## G0/G1 switch protein 2 (G0S2), Homo sapiens [P27469]

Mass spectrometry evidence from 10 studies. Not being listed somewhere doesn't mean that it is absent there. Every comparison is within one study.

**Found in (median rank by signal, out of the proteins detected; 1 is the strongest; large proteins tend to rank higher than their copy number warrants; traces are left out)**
- adipocytes	#1900 of 3000 (1 study)
- RKO cells	#4400 of 7100 (2 studies, 4300 to 4600)

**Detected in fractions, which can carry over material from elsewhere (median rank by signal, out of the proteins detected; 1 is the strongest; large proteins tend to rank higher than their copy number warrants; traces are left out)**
- THP-1 macrophages, lipid droplets	#220 of 1600 (1 study)

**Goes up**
- rosiglitazone vs solvent control — adipocytes differentiated in culture from stromal vascular fraction cells of human subcutaneous adipose tissue — 40x (n=7)
- LPS (4 h) vs untreated — human monocyte-derived dendritic cells differentiated in culture from blood monocytes — 28x (n=5)
- IFN-γ (48 h) vs no IFN-γ, both with PTP4A1 siRNA — human NCI-H1944 lung adenocarcinoma cells — 1.6x (n=3)

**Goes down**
- FBL knockdown vs scrambled control, 48 h — cultured human cells — 1.6x (n=3)
- FBL knockdown vs scrambled control, 96 h — cultured human cells — 1.3x (n=3)
- diclofenac (6 h) vs untreated — primary human hepatocytes in culture — 2.6x (n=3)
- interleukin-6 plus diclofenac vs interleukin-6 alone (6 h) — primary human hepatocytes in culture — 3.8x (n=3)
- 10 µM TBBPA vs DMSO (8 days) — in vitro differentiated human SGBS adipocytes — 8.8x (n=4)
- 10 µM TCBPS vs DMSO (8 days) — in vitro differentiated human SGBS adipocytes — 1.5x (n=4)